dapA1 – Dihydrodipicolinate synthase 1, Clostridioides difficile

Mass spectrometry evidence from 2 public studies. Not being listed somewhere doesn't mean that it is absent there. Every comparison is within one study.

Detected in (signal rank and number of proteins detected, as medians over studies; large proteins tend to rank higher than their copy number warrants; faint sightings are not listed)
- cultured cells (Clostridioides difficile with Agathobacter rectalis) | no. 880 of 1700 (1 study)
- cultured cells | no. 1200 of 1900 (1 study)

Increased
- co-culture with Agathobacter rectalis vs mono-culture [Clostridioides difficile 630 grown anaerobically in mGAM medium]: 1.6x (n=4)

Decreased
- spores vs vegetative cells [spores of Clostridioides difficile 630 vs vegetative cells of Clostridioides difficile 630 grown in culture]: 14x (n=3)